**LOC106563307 Delta-aminolevulinic acid dehydratase, Salmo salar**

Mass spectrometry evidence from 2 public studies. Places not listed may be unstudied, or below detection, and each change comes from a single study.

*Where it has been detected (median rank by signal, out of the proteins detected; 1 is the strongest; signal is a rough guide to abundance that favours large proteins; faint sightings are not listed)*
* pituitary gland — no. 1100 of 9400 (1 study)
* skin mucus — no. 340 of 860 (1 study)
* medulla oblongata — no. 1900 of 9100 (1 study)
* optic tectum — no. 2300 of 9400 (1 study)
* telencephalon — no. 2400 of 9700 (1 study)
* cerebellum — no. 2500 of 9300 (1 study)